== Arabidopsis thaliana ABCG32 (ABC transporter G family member 32) [O81016] ==

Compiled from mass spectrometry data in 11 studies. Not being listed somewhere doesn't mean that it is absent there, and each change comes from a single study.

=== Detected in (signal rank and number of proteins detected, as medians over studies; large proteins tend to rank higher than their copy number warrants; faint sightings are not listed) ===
- leaf epidermis | #1500 of 3700 (1 study)
- leaf epidermis (Arabidopsis thaliana with Fusarium graminearum) | #1900 of 3600 (1 study)
- seedling | #3100 of 5800 (4 studies, 470 to 3600)
- shoot | #3300 of 6000 (3 studies, 1100 to 3400)

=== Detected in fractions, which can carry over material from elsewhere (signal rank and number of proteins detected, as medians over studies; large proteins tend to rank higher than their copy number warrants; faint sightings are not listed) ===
- leaf, membranes | #720 of 2600 (1 study)
- inflorescence, nuclei-enriched extract | #880 of 3200 (1 study)

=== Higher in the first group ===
- 96 h white light vs 0 h (etiolated), in whole seedlings of Arabidopsis thaliana Col-0 grown 3 days in the dark: 2.9-fold (n=3)

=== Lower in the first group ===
- nitrogen starvation vs control with nitrogen, in atg5 knockout, in Arabidopsis thaliana plants: 1.8-fold (n=4)
- nitrogen starvation vs control with nitrogen, in atg7 knockout, in Arabidopsis thaliana plants: 2-fold (n=4)
- nitrogen starvation vs control with nitrogen, in atg8 nine-gene mutant, in Arabidopsis thaliana plants: 1.9-fold (n=4)